Pseudomonas putida Glycine betaine/L-proline ABC transporter, ATP-binding subunit (PP_0294)

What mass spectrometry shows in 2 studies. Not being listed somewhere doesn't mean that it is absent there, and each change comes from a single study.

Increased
acetate vs glucose as carbon source — Pseudomonas putida KT2440 wild-type strain cultures — 5-fold (n=3)
1 g/L isoprenol vs glucose — Pseudomonas putida KT2440 wild-type cells carrying plasmid pTE518 — 4.2-fold (n=2)
2 g/L isoprenol vs glucose — Pseudomonas putida KT2440 wild-type cells carrying plasmid pTE518 — 5.2-fold (n=2)

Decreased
24 h vs 8 h in deepwell plates — Pseudomonas putida KT2440 engineered strain 2595 — 1.7-fold (n=3)
48 h vs 8 h in deepwell plates — Pseudomonas putida KT2440 engineered strain 2595 — 1.8-fold (n=3)
24 h vs 8 h in tubes — Pseudomonas putida KT2440 engineered strain 2595 — 2.7-fold (n=3)